## TG 22:4_40:3

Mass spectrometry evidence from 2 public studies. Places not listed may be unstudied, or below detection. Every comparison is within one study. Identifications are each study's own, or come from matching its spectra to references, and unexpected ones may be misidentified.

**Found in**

liver (Mus musculus)	1 study
liver tumor (Mus musculus)	1 study

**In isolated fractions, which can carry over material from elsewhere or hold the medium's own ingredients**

SH-SY5Y cells, endolysosomes (Homo sapiens)	1 study